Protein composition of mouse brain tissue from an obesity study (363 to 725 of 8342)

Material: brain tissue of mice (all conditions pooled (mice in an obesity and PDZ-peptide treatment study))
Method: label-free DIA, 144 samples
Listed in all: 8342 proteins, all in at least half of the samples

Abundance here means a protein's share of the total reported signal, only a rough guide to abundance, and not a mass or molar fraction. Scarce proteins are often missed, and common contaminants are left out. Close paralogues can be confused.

Hnrnpa3, Heterogeneous nuclear ribonucleoprotein A3: 0.041%
Atp2b1, Plasma membrane calcium-transporting ATPase 1: 0.041%
Rtn1, Reticulon-1: 0.041%
Dbi, Acyl-CoA-binding protein: 0.041%
Pafah1b1, Platelet-activating factor acetylhydrolase IB subunit beta: 0.041%
Nipsnap2, Protein NipSnap homolog 2: 0.041%
Add2, Beta-adducin: 0.041%
Prkacb, cAMP-dependent protein kinase catalytic subunit beta: 0.041%
Eef2, Elongation factor 2: 0.041%
Gpd1, Glycerol-3-phosphate dehydrogenase [NAD(+)], cytoplasmic: 0.041%
Pgrmc1, Membrane-associated progesterone receptor component 1: 0.04%
Ndufc2, NADH dehydrogenase [ubiquinone] 1 subunit C2: 0.04%
Dpysl5, Dihydropyrimidinase-related protein 5: 0.04%
Dync1h1, Cytoplasmic dynein 1 heavy chain 1: 0.04%
Rps25, Small ribosomal subunit protein eS25: 0.04%
Synj1, Synaptojanin-1: 0.04%
C1qbp, Complement component 1 Q subcomponent-binding protein, mitochondrial: 0.04%
Atp2a2, Sarcoplasmic/endoplasmic reticulum calcium ATPase 2: 0.039%
Gdi1, Rab GDP dissociation inhibitor alpha: 0.039%
Slc12a5, Solute carrier family 12 member 5: 0.039%
Hnrnpa1, Heterogeneous nuclear ribonucleoprotein A1: 0.039%
Atp1a4, Sodium/potassium-transporting ATPase subunit alpha-4: 0.039%
Vat1, Synaptic vesicle membrane protein VAT-1 homolog: 0.039%
Map1b, Microtubule-associated protein 1B: 0.039%
Cmpk1, UMP-CMP kinase: 0.038%
Camk2d, calcium/calmodulin-dependent protein kinase: 0.038%
Ppp2r1b, Protein phosphatase 2, regulatory subunit A, beta: 0.038%
Rala, Ras-related protein Ral-A: 0.038%
Ndufv1, NADH dehydrogenase [ubiquinone] flavoprotein 1, mitochondrial: 0.038%
Hint1, Adenosine 5'-monophosphoramidase HINT1: 0.038%
Hspa5, Endoplasmic reticulum chaperone BiP: 0.038%
Ppa1, Inorganic pyrophosphatase: 0.038%
Capzb, F-actin-capping protein subunit beta: 0.038%
Napa, Alpha-soluble NSF attachment protein: 0.038%
Gstm5, Glutathione S-transferase Mu 5: 0.037%
Dstn, Destrin: 0.037%
Gng2, Guanine nucleotide-binding protein G(I)/G(S)/G(O) subunit gamma-2: 0.037%
Ndufb11, NADH dehydrogenase [ubiquinone] 1 beta subcomplex subunit 11, mitochondrial: 0.037%
Ppid, Peptidyl-prolyl cis-trans isomerase D: 0.037%
Actr3, Actin-related protein 3: 0.037%
Bin2, Bridging integrator 2: 0.037%
Sfxn5, Sideroflexin-5: 0.037%
Ank2, Ankyrin-2: 0.037%
Trappc3, Trafficking protein particle complex subunit 3: 0.037%
Pfkp, ATP-dependent 6-phosphofructokinase, platelet type: 0.037%
Cand1, Cullin-associated NEDD8-dissociated protein 1: 0.036%
Pcx, Pyruvate carboxylase: 0.036%
Pcbp1, Poly(rC)-binding protein 1: 0.036%
Rab1a, Ras-related protein Rab-1A: 0.036%
Ctbp1, C-terminal-binding protein 1: 0.036%
Slc2a1, Solute carrier family 2, facilitated glucose transporter member 1: 0.036%
Ndufa7, NADH dehydrogenase [ubiquinone] 1 alpha subcomplex subunit 7: 0.036%
Cttn, Src substrate cortactin: 0.036%
Hapln1, Hyaluronan and proteoglycan link protein 1: 0.036%
Phf24, PHD finger protein 24: 0.036%
Slc2a3, Solute carrier family 2, facilitated glucose transporter member 3: 0.036%
Grhpr, Glyoxylate reductase/hydroxypyruvate reductase: 0.036%
Slc4a4, Electrogenic sodium bicarbonate cotransporter 1: 0.036%
Ndufa13, NADH dehydrogenase [ubiquinone] 1 alpha subcomplex subunit 13: 0.036%
Fus, RNA-binding protein FUS: 0.035%
Ndufs7, NADH dehydrogenase [ubiquinone] iron-sulfur protein 7, mitochondrial: 0.035%
Cadm3, Cell adhesion molecule 3: 0.035%
Atp5mc3, ATP synthase F(0) complex subunit C3, mitochondrial: 0.035%
Hspa4l, Heat shock 70 kDa protein 4L: 0.035%
H1-0, Histone H1.0: 0.035%
Tmod2, Tropomodulin-2: 0.035%
Ddt, D-dopachrome decarboxylase: 0.035%
Phyhip, Phytanoyl-CoA hydroxylase-interacting protein: 0.035%
Arpc5l, Actin-related protein 2/3 complex subunit 5-like protein: 0.035%
Gnai2, Guanine nucleotide-binding protein G(i) subunit alpha-2: 0.035%
Slc32a1, Vesicular inhibitory amino acid transporter: 0.035%
Pgm1, Phosphoglucomutase-1: 0.035%
Slc25a11, Mitochondrial 2-oxoglutarate/malate carrier protein: 0.035%
S100b, Protein S100-B: 0.035%
Auh, Methylglutaconyl-CoA hydratase, mitochondrial: 0.034%
Ndufs8, NADH dehydrogenase [ubiquinone] iron-sulfur protein 8, mitochondrial: 0.034%
Crip2, Cysteine-rich protein 2: 0.034%
Ndufb2, NADH dehydrogenase [ubiquinone] 1 beta subcomplex subunit 2, mitochondrial: 0.034%
Tcp1, T-complex protein 1 subunit alpha: 0.034%
Psmb1, Proteasome subunit beta type-1: 0.034%
Uqcrb, Cytochrome b-c1 complex subunit 7: 0.034%
Gpd2, Glycerol-3-phosphate dehydrogenase, mitochondrial: 0.034%
Gphn, Gephyrin: 0.034%
Bsg, Basigin: 0.034%
St13, Hsc70-interacting protein: 0.034%
Rab5a, Ras-related protein Rab-5A: 0.034%
Sars1, Serine--tRNA ligase, cytoplasmic: 0.034%
Rpl6, Large ribosomal subunit protein eL6: 0.034%
Rufy3, Protein RUFY3: 0.034%
Necap1, Adaptin ear-binding coat-associated protein 1: 0.033%
Rhob, Rho-related GTP-binding protein RhoB: 0.033%
Cd47, Leukocyte surface antigen CD47: 0.033%
Psma7, Proteasome subunit alpha type-7: 0.033%
Pcbp2, Poly(rC)-binding protein 2: 0.033%
Gad2, Glutamate decarboxylase 2: 0.033%
Add1, Alpha-adducin: 0.033%
Taldo1, Transaldolase: 0.033%
Alcam, CD166 antigen: 0.032%
Fau, Ubiquitin-like FUBI-ribosomal protein eS30 fusion protein: 0.032%
Vat1l, Synaptic vesicle membrane protein VAT-1 homolog-like: 0.032%
Ndufa12, NADH dehydrogenase [ubiquinone] 1 alpha subcomplex subunit 12: 0.032%
Gls, Glutaminase kidney isoform, mitochondrial: 0.032%
Ppme1, Protein phosphatase methylesterase 1: 0.032%
Ncl, Nucleolin: 0.032%
Ppp1r7, Protein phosphatase 1 regulatory subunit 7: 0.032%
Ndufb8, NADH dehydrogenase [ubiquinone] 1 beta subcomplex subunit 8, mitochondrial: 0.032%
Hadha, Trifunctional enzyme subunit alpha, mitochondrial: 0.031%
Dlg4, Disks large homolog 4: 0.031%
Rtn4, Reticulon-4: 0.031%
Dnm2, Dynamin-2: 0.031%
Atp1b3, Sodium/potassium-transporting ATPase subunit beta-3: 0.031%
Snap25, Synaptosomal-associated protein 25: 0.031%
Hnrnpd, Heterogeneous nuclear ribonucleoprotein D0: 0.031%
Vps35, Vacuolar protein sorting-associated protein 35: 0.031%
Tomm70, Mitochondrial import receptor subunit TOM70: 0.031%
Cct2, T-complex protein 1 subunit beta: 0.031%
Fabp3, Fatty acid-binding protein, heart: 0.03%
Vamp2, Vesicle-associated membrane protein 2: 0.03%
Rps9, Small ribosomal subunit protein uS4: 0.03%
Pak3, Serine/threonine-protein kinase PAK 3: 0.03%
Ndufs6, NADH dehydrogenase [ubiquinone] iron-sulfur protein 6, mitochondrial: 0.03%
Lin7a, Protein lin-7 homolog A: 0.03%
Bcas1, Breast carcinoma-amplified sequence 1 homolog: 0.03%
Fth1, Ferritin heavy chain: 0.03%
Rps19, Small ribosomal subunit protein eS19: 0.03%
Atp6v1d, V-type proton ATPase subunit D: 0.03%
Atp6v1h, V-type proton ATPase subunit H: 0.03%
Tuba8, Tubulin alpha-8 chain: 0.029%
Srsf1, Serine/arginine-rich splicing factor 1: 0.029%
Rab1b, Ras-related protein Rab-1B: 0.029%
Ogdhl, 2-oxoglutarate dehydrogenase-like, mitochondrial: 0.029%
Hibadh, 3-hydroxyisobutyrate dehydrogenase, mitochondrial: 0.029%
Nono, Non-POU domain-containing octamer-binding protein: 0.029%
Hspa12a, Heat shock 70 kDa protein 12A: 0.029%
Cap2, Adenylyl cyclase-associated protein 2: 0.029%
Cndp2, Cytosolic non-specific dipeptidase: 0.029%
Atp2a3, Sarcoplasmic/endoplasmic reticulum calcium ATPase 3: 0.029%
Psma5, Proteasome subunit alpha type-5: 0.029%
Otub1, Ubiquitin thioesterase OTUB1: 0.029%
Ndufa5, NADH dehydrogenase [ubiquinone] 1 alpha subcomplex subunit 5: 0.029%
Dpp10, Inactive dipeptidyl peptidase 10: 0.029%
Skp1, S-phase kinase-associated protein 1: 0.029%
Ncald, Neurocalcin-delta: 0.029%
Ahcy, Adenosylhomocysteinase: 0.029%
Ivd, Isovaleryl-CoA dehydrogenase, mitochondrial: 0.029%
Hapln2, Hyaluronan and proteoglycan link protein 2: 0.029%
Arpc2, Actin-related protein 2/3 complex subunit 2: 0.029%
Eef1g, Elongation factor 1-gamma: 0.029%
Tom1l2, TOM1-like protein 2: 0.028%
Ly6h, Lymphocyte antigen 6H: 0.028%
Cyrib, CYFIP-related Rac1 interactor B: 0.028%
Atp2b2, Calcium-transporting ATPase: 0.028%
Kif5c, Kinesin heavy chain isoform 5C: 0.028%
Ndufb4, NADH dehydrogenase [ubiquinone] 1 beta subcomplex subunit 4: 0.028%
Cisd1, CDGSH iron-sulfur domain-containing protein 1: 0.028%
Gmfb, Glia maturation factor beta: 0.028%
Rps18, Small ribosomal subunit protein uS13: 0.028%
Vapa, Vesicle-associated membrane protein-associated protein A: 0.028%
Rps14, Small ribosomal subunit protein uS11: 0.028%
Cpne5, Copine-5: 0.028%
Opa1, Dynamin-like GTPase OPA1, mitochondrial: 0.027%
Acadl, Long-chain specific acyl-CoA dehydrogenase, mitochondrial: 0.027%
Gm49804, Small ribosomal subunit protein eS10: 0.027%
Ndufb6, NADH dehydrogenase [ubiquinone] 1 beta subcomplex subunit 6: 0.027%
Capza1, F-actin-capping protein subunit alpha: 0.027%
Map2k2, Dual specificity mitogen-activated protein kinase kinase 2: 0.027%
Idh2, Isocitrate dehydrogenase [NADP], mitochondrial: 0.027%
Ehd3, EH domain-containing protein 3: 0.027%
Tf, Serotransferrin: 0.027%
Gsta4, Glutathione S-transferase A4: 0.027%
Fscn1, Fascin: 0.027%
Plpp3, Phospholipid phosphatase 3: 0.027%
Fxyd1, FXYD domain-containing ion transport regulator 1: 0.027%
Scg2, Secretogranin-2: 0.027%
Ndufb3, NADH dehydrogenase [ubiquinone] 1 beta subcomplex subunit 3: 0.027%
Plec, Plectin: 0.026%
Serpina1a, Alpha-1-antitrypsin 1-1: 0.026%
Picalm, Phosphatidylinositol-binding clathrin assembly protein: 0.026%
Ncan, Neurocan core protein: 0.026%
Rpl27a, Large ribosomal subunit protein uL15: 0.026%
Dctn2, Dynactin subunit 2: 0.026%
Rpl7, Large ribosomal subunit protein uL30: 0.026%
Pak1, non-specific serine/threonine protein kinase: 0.026%
Nsfl1c, NSFL1 cofactor p47: 0.026%
Phyhipl, Phytanoyl-CoA hydroxylase-interacting protein-like: 0.026%
Cacng8, Voltage-dependent calcium channel gamma-8 subunit: 0.026%
Rab3c, Ras-related protein Rab-3C: 0.026%
Bcat1, Branched-chain-amino-acid aminotransferase: 0.026%
Prkcg, Protein kinase C gamma type: 0.026%
Hspa4, Heat shock 70 kDa protein 4: 0.026%
Lmna, Prelamin-A/C: 0.026%
Gnas, Guanine nucleotide-binding protein G(s) subunit alpha isoforms XLas: 0.026%
Ube2m, NEDD8-conjugating enzyme Ubc12: 0.026%
Slc17a6, Vesicular glutamate transporter 2: 0.026%
Nherf1, Na(+)/H(+) exchange regulatory cofactor NHE-RF1: 0.026%
Syp, Synaptophysin: 0.026%
Ndufa8, NADH dehydrogenase [ubiquinone] 1 alpha subcomplex subunit 8: 0.026%
Atp5mj, ATP synthase F(0) complex subunit j, mitochondrial: 0.026%
Usp14, Ubiquitin carboxyl-terminal hydrolase 14: 0.025%
Pip4k2a, Phosphatidylinositol 5-phosphate 4-kinase type-2 alpha: 0.025%
Acat2, Acetyl-CoA acetyltransferase, cytosolic: 0.025%
Dync1li1, Cytoplasmic dynein 1 light intermediate chain 1: 0.025%
Gnai1, Guanine nucleotide-binding protein G(i) subunit alpha-1: 0.025%
Psmb6, Proteasome subunit beta type-6: 0.025%
Ppp2ca, Serine/threonine-protein phosphatase 2A catalytic subunit alpha isoform: 0.025%
Kif2a, Kinesin-like protein KIF2A: 0.025%
Map4, Microtubule-associated protein 4: 0.025%
Myh10, Myosin-10: 0.025%
Pgm2l1, Glucose 1,6-bisphosphate synthase: 0.025%
Aldh1l1, Cytosolic 10-formyltetrahydrofolate dehydrogenase: 0.025%
Ppp1cb, Serine/threonine-protein phosphatase PP1-beta catalytic subunit: 0.025%
Glod4, Glyoxalase domain-containing protein 4: 0.025%
Rbmx, RNA-binding motif protein, X chromosome: 0.024%
H1-5, Histone H1.5: 0.024%
Scamp1, Secretory carrier-associated membrane protein 1: 0.024%
Slc8a2, Sodium/calcium exchanger 2: 0.024%
Sh3bgrl3, SH3 domain-binding glutamic acid-rich-like protein 3: 0.024%
Sri, Sorcin: 0.024%
Septin6, Septin-6: 0.024%
Ndrg3, Protein NDRG3: 0.024%
Coro1a, Coronin-1A: 0.024%
Flot1, Flotillin-1: 0.024%
Hnrnph2, Heterogeneous nuclear ribonucleoprotein H2: 0.024%
Atp2a1, Sarcoplasmic/endoplasmic reticulum calcium ATPase 1: 0.024%
Prkar2a, cAMP-dependent protein kinase type II-alpha regulatory subunit: 0.024%
Ap2a2, AP-2 complex subunit alpha-2: 0.024%
Ndufa6, NADH dehydrogenase [ubiquinone] 1 alpha subcomplex subunit 6: 0.024%
Ola1, Obg-like ATPase 1: 0.024%
Esd, S-formylglutathione hydrolase: 0.024%
Akr1a1, Aldo-keto reductase family 1 member A1: 0.024%
Letm1, Mitochondrial proton/calcium exchanger protein: 0.023%
Nedd8, Ubiquitin-like protein NEDD8: 0.023%
Hnrnpl, Heterogeneous nuclear ribonucleoprotein L: 0.023%
Ahsa1, Activator of 90 kDa heat shock protein ATPase homolog 1: 0.023%
Ass1, Argininosuccinate synthase: 0.023%
Get3, ATPase GET3: 0.023%
Ube2l3, Ubiquitin-conjugating enzyme E2 L3: 0.023%
Lmnb2, Lamin-B2: 0.023%
Opcml, Opioid binding protein/cell adhesion molecule-like: 0.023%
Negr1, Neuronal growth regulator 1: 0.023%
Cadm4, Cell adhesion molecule 4: 0.023%
Hagh, Hydroxyacylglutathione hydrolase, mitochondrial: 0.023%
Hsph1, Heat shock protein 105 kDa: 0.023%
Pzp, Pregnancy zone protein: 0.023%
Ptges3, Prostaglandin E synthase 3: 0.023%
Ckm, Creatine kinase M-type: 0.023%
Ermn, Ermin: 0.023%
Rab3a, Ras-related protein Rab-3A: 0.023%
Eif5a, Eukaryotic translation initiation factor 5A-1: 0.022%
Atp5mg, ATP synthase F(0) complex subunit g, mitochondrial: 0.022%
Cct7, T-complex protein 1 subunit eta: 0.022%
Cntnap1, Contactin-associated protein 1: 0.022%
Srsf3, Serine/arginine-rich splicing factor 3: 0.022%
Mecp2, Methyl-CpG-binding protein 2: 0.022%
Hmgb1, High mobility group protein B1: 0.022%
Ndufb7, NADH dehydrogenase [ubiquinone] 1 beta subcomplex subunit 7: 0.022%
Atp5mk, ATP synthase F(0) complex subunit k, mitochondrial: 0.022%
H2az1/H2az2, Histone H2A.Z: 0.022%
Hnrnpm, Heterogeneous nuclear ribonucleoprotein M: 0.022%
Myo5a, Unconventional myosin-Va: 0.022%
Me1, NADP-dependent malic enzyme: 0.022%
Rps3, Small ribosomal subunit protein uS3: 0.022%
Sptbn2, Spectrin beta chain: 0.022%
Ddx1, ATP-dependent RNA helicase DDX1: 0.022%
Rab2a, Ras-related protein Rab-2A: 0.022%
Dnm3, Dynamin-3: 0.022%
Ndrg4, Protein NDRG4: 0.022%
Rpl13, Large ribosomal subunit protein eL13: 0.022%
Lap3, Cytosol aminopeptidase: 0.022%
Crym, Ketimine reductase mu-crystallin: 0.022%
Dpp6, A-type potassium channel modulatory protein DPP6: 0.022%
Ddah2, Putative hydrolase DDAH2: 0.022%
Gja1, Gap junction alpha-1 protein: 0.022%
Vamp1, Vesicle-associated membrane protein 1: 0.022%
Ranbp1, Ran-specific GTPase-activating protein: 0.022%
Dynlrb1, Dynein light chain roadblock-type 1: 0.022%
Lancl2, LanC-like protein 2: 0.021%
L1cam, Neural cell adhesion molecule L1: 0.021%
Rab10, Ras-related protein Rab-10: 0.021%
Bsn, Protein bassoon: 0.021%
Dpysl4, Dihydropyrimidinase-related protein 4: 0.021%
Atp2b3, Calcium-transporting ATPase: 0.021%
Rpl7a, Large ribosomal subunit protein eL8: 0.021%
Cds2, Phosphatidate cytidylyltransferase 2: 0.021%
Kras, GTPase KRas: 0.021%
Idh1, Isocitrate dehydrogenase [NADP] cytoplasmic: 0.021%
Cacna2d1, Voltage-dependent calcium channel subunit alpha-2/delta-1: 0.021%
Arpc1a, Actin-related protein 2/3 complex subunit 1A: 0.021%
Lonp1, Lon protease homolog, mitochondrial: 0.021%
Gpd1l, Glycerol-3-phosphate dehydrogenase 1-like protein: 0.021%
Pin1, Peptidyl-prolyl cis-trans isomerase NIMA-interacting 1: 0.021%
Srcin1, SRC kinase signaling inhibitor 1: 0.021%
Rab2b, Ras-related protein Rab-2B: 0.021%
Vapb, Vesicle-associated membrane protein-associated protein B: 0.021%
Vcan, Versican core protein: 0.021%
Matr3, Matrin-3: 0.021%
Aars1, Alanine--tRNA ligase, cytoplasmic: 0.02%
Rpl15, Large ribosomal subunit protein eL15: 0.02%
Nap1l4, Nucleosome assembly protein 1-like 4: 0.02%
Pals2, Protein PALS2: 0.02%
Prxl2a, Peroxiredoxin-like 2A: 0.02%
Nudc, Nuclear migration protein nudC: 0.02%
Slc12a2, Solute carrier family 12, member 2: 0.02%
Rpl4, Large ribosomal subunit protein uL4: 0.02%
Khsrp, Far upstream element-binding protein 2: 0.02%
Erp29, Endoplasmic reticulum resident protein 29: 0.02%
Nckap1, Nck-associated protein 1: 0.02%
Rhoa, Transforming protein RhoA: 0.02%
Dlgap2, DLG associated protein 2: 0.02%
Dlg2, Disks large homolog 2: 0.02%
Cct5, T-complex protein 1 subunit epsilon: 0.02%
Dnajc6, Auxilin: 0.02%
Hpcal1, Hippocalcin-like protein 1: 0.02%
Lancl1, Glutathione S-transferase LANCL1: 0.02%
Npm1, Nucleophosmin: 0.02%
Acly, ATP-citrate synthase: 0.02%
Maoa, Amine oxidase [flavin-containing] A: 0.02%
Psmc3, 26S proteasome regulatory subunit 6A: 0.02%
Plcb1, 1-phosphatidylinositol 4,5-bisphosphate phosphodiesterase beta-1: 0.02%
Fasn, Fatty acid synthase: 0.019%
Arhgap1, Rho GTPase activating protein 1: 0.019%
Adam22, Disintegrin and metalloproteinase domain-containing protein 22: 0.019%
Sfxn1, Sideroflexin-1: 0.019%
Arl3, ADP-ribosylation factor-like protein 3: 0.019%
Eef1d, Elongation factor 1-delta: 0.019%
Tst, Thiosulfate sulfurtransferase: 0.019%
Anxa7, Annexin A7: 0.019%
Hadh, Hydroxyacyl-coenzyme A dehydrogenase, mitochondrial: 0.019%
Dmtn, Dematin: 0.019%
Mapre2, Microtubule-associated protein RP/EB family member 2: 0.019%
Elob, Elongin-B: 0.019%
Pcmt1, Protein-L-isoaspartate O-methyltransferase: 0.019%
Iqsec2, IQ motif and Sec7 domain 2: 0.019%
Srsf4, Serine/arginine-rich splicing factor 4: 0.019%
Rpl23a, Large ribosomal subunit protein uL23: 0.019%
Afg3l2, Mitochondrial inner membrane m-AAA protease component AFG3L2: 0.019%
Tpd52l2, Tumor protein D52-like 2: 0.019%
Syncrip, Heterogeneous nuclear ribonucleoprotein Q: 0.019%
Akr1b1, Aldo-keto reductase family 1 member B1: 0.019%
Atl1, Atlastin-1: 0.019%
Tmem65, Transmembrane protein 65: 0.019%
Rps2, Small ribosomal subunit protein uS5: 0.019%
Aldh9a1, 4-trimethylaminobutyraldehyde dehydrogenase: 0.019%
Ndufs5, NADH dehydrogenase [ubiquinone] iron-sulfur protein 5: 0.019%
Ndufa2, NADH dehydrogenase [ubiquinone] 1 alpha subcomplex subunit 2: 0.019%
Plpbp, Pyridoxal phosphate homeostasis protein: 0.019%
Cct4, T-complex protein 1 subunit delta: 0.019%
Atp2b4, Plasma membrane calcium-transporting ATPase 4: 0.019%
Hnrnpf, Heterogeneous nuclear ribonucleoprotein F: 0.019%
Glrx3, Glutaredoxin-3: 0.019%
Slc17a7, Vesicular glutamate transporter 1: 0.019%
Coro1c, Coronin-1C: 0.019%
Ndrg1, Protein NDRG1: 0.019%
Decr1, 2,4-dienoyl-CoA reductase [(3E)-enoyl-CoA-producing], mitochondrial: 0.019%
Fxyd6, FXYD domain-containing ion transport regulator 6: 0.019%
Crat, Carnitine O-acetyltransferase: 0.019%
Gad1, Glutamate decarboxylase 1: 0.019%
Hepacam, Hepatic and glial cell adhesion molecule: 0.019%
Rpl12, Large ribosomal subunit protein uL11: 0.019%
Wbp2, WW domain-binding protein 2: 0.019%
Chchd3, MICOS complex subunit Mic19: 0.019%
Prkcb, Protein kinase C beta type: 0.018%
Psma4, Proteasome subunit alpha type-4: 0.018%